Title: Manbal – Protein MANBAL, Mus musculus

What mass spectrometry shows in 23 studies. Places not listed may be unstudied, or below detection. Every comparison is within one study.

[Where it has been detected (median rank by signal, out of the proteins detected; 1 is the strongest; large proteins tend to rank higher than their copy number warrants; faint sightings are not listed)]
• C2C12 myotubes | no. 1400 of 3600 (1 study)
• Neuro-2a cells | no. 2900 of 7200 (2 studies, 1800 to 3900)
• GT1-7 cells | no. 2300 of 3700 (1 study)
• pancreatic islets | no. 3300 of 7000 (2 studies, 3000 to 3600)
• pancreas | no. 3500 of 7400 (2 studies, 2600 to 4400)
• hepatocytes | no. 3500 of 7100 (2 studies, 3100 to 3900)
• MEF cells | no. 3200 of 5100 (1 study)
• skin fibroblasts | no. 3300 of 5400 (1 study)
• bEnd.3 cells | no. 3600 of 5600 (1 study)
• pancreatic cancer cells | no. 4100 of 7100 (1 study)
• embryonic fibroblasts | no. 4100 of 6900 (3 studies, 3000 to 4500)

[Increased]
• CYLD-deficient vs wild-type, day 3 of reprogramming — mouse embryonic fibroblasts and early iPSC colonies during reprogramming with Yamanaka factors — 2.2× (n=3)
• CYLD-deficient vs wild-type, day 4 of reprogramming — mouse embryonic fibroblasts and early iPSC colonies during reprogramming with Yamanaka factors — 1.8× (n=3)
• Elp3 knockout vs control, both with 50 nM rapamycin — mouse EPP2 pancreatic cancer cells with doxycycline-induced Cas9 — 1.6× (n=5)
• AML1-ETO-driven vs MLL-AF9-driven leukemia — leukemia stem cell-enriched GFP+Kit+ bone marrow cells from mice transplanted with LSK cells transduced with an oncogene — 2.1× (n=4)

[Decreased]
• day 3 vs day 0 of reprogramming, CYLD-deficient — mouse embryonic fibroblasts and early iPSC colonies during reprogramming with Yamanaka factors — 1.8× (n=3)
• tirapazamine-resistant subline (kept in 5 µM tirapazamine) vs parental line — mouse MH22a hepatoma cells — 1.4× (n=3)
• 24 h 2D culture of primary hepatocytes vs whole liver — primary hepatocytes isolated from liver of adult male C57BL/6NTac mice and 2D-cultured vs liver of adult male C57BL/6NTac mice — 3× (n=8)
• imiquimod with vehicle gel vs vehicle gel only — back skin of adult mice — 1.6× (n=6)